**SAA4, Serum amyloid A protein in Macaca mulatta**

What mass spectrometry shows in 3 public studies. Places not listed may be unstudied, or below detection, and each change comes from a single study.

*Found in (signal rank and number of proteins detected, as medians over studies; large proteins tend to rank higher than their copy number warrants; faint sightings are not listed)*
cerebrospinal fluid: #130 of 750 (1 study)
femoral vein: #320 of 3300 (1 study)
ovary: #730 of 4400 (1 study)
carotid artery: #870 of 4500 (1 study)
uterus: #960 of 4800 (1 study)
fallopian tube: #1200 of 6400 (1 study)
thyroid gland: #1100 of 5000 (1 study)
pituitary gland: #1500 of 7200 (1 study)
heart: #1000 of 3300 (1 study)
liver: #1200 of 4900 (1 study)
stomach: #1700 of 6600 (1 study)
adrenal gland: #1800 of 7100 (1 study)
femoral artery: #1300 of 3500 (1 study)
spleen: #1900 of 6400 (1 study)
lung: #1900 of 6200 (1 study)
aortic arch: #1900 of 4800 (1 study)
facial skin: #1700 of 3400 (1 study)
ileocecum: #2200 of 5300 (1 study)
cecum: #2800 of 6500 (1 study)
kidney: #2700 of 5900 (1 study)
duodenum: #3200 of 5900 (1 study)
pancreas: #3200 of 5300 (1 study)
hypothalamus: #3500 of 6100 (1 study)
skin of back: #3300 of 5300 (1 study)
frontal pole: #3700 of 6000 (1 study)
thymus: #4400 of 6800 (1 study)

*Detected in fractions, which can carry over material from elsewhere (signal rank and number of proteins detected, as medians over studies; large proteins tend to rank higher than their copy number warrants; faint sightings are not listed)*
amniotic fluid, depleted of abundant proteins: #380 of 1300 (1 study)

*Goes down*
gestation day 135 vs day 85 [albumin-depleted amniotic fluid from pregnant rhesus macaques]: 2x (n=7)